Title: HexCer 18:0;O3/24:1

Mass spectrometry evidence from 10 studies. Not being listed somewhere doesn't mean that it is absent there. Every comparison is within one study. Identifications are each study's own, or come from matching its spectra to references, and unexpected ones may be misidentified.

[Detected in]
skeletal muscle (Danio rerio) | 1 study
bone (Homo sapiens) | 1 study
superior frontal grey matter (Homo sapiens) | 1 study
superior frontal white matter (Homo sapiens) | 1 study
superior parietal grey matter (Homo sapiens) | 1 study
superior parietal white matter (Homo sapiens) | 1 study
MIA PaCa-2 cells (Homo sapiens) | 1 study
dorsolateral prefrontal cortex (Homo sapiens) | 1 study
blood plasma (Mus musculus) | 1 study
liver (Mus musculus) | 1 study
bone marrow-derived macrophages (Mus musculus) | 1 study
blood plasma (Rattus norvegicus) | 1 study
kidney (Rattus norvegicus) | 1 study

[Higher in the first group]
adipose tissue of wild-caught male Mozambique tilapia from Loskop Dam | pansteatitis vs healthy, in males | 59× (n=9)
blood plasma of male C57BL/6 mice | high-fat diet for 10 weeks vs chow diet, both in adult mice | 2.2× (n=10)

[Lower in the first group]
bone marrow-derived macrophages from mice | LPS plus IFNγ vs untreated | 1.7× (n=4)